## BT_1342 Putative UDP-glucuronic acid epimerase, Bacteroides thetaiotaomicron

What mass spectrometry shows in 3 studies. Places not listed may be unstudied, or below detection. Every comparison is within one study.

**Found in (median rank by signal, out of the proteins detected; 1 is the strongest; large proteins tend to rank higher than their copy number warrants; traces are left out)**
- cultured cells | rank 940 of 2000 (3 studies, 940 to 1200)
- cultured cells (Bacteroides thetaiotaomicron with Agathobacter rectalis) | rank 970 of 2000 (1 study)

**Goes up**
- egg-white protein vs yeast protein as sole carbon source [Bacteroides thetaiotaomicron VPI-5482 cultures in minimal medium]: 2-fold (n=4)

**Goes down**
- rokA (glucokinase) deletion vs wild type [whole cells of Bacteroides thetaiotaomicron VPI-5482]: 1.9-fold (n=5)
- rokA deletion in ppGpp0 background vs ppGpp0 alone [whole cells of Bacteroides thetaiotaomicron VPI-5482]: 2.5-fold (n=6)